Title: Pseudomonas aeruginosa PA14_05160, Pyridoxal phosphate homeostasis protein

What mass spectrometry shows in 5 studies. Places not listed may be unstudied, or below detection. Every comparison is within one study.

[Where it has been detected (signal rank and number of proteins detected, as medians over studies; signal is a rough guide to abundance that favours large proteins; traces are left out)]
- pellicle biofilm: no. 460 of 1800 (1 study)
- cultured cells: no. 1300 of 2700 (5 studies, 570 to 1500)

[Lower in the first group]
- nutrient-replete growth vs 48 h nitrogen starvation, in Pseudomonas aeruginosa UCBPP-PA14 cells in MOPS minimal medium: 1.7x (n=4)